== F13B, Coagulation factor XIII B chain in Sus scrofa [A0A5G2QC96] ==

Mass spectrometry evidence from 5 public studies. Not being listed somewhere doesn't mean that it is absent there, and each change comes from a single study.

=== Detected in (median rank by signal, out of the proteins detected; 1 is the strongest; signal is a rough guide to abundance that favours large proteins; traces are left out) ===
• blood plasma  rank 130 of 1000 (1 study)
• blood serum  rank 210 of 320 (1 study)
• pituitary gland  rank 2000 of 6400 (1 study)
• liver  rank 3600 of 5600 (1 study)

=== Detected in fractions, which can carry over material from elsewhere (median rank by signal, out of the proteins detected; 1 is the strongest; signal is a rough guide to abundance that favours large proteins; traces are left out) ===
• blood plasma, depleted of abundant proteins  rank 140 of 1100 (1 study)

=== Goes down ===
• abdominal sepsis with early APRV vs sham laparotomy [blood plasma of female Yorkshire pigs depleted of abundant proteins, 36 h into the experiment]: 2.2× (n=4)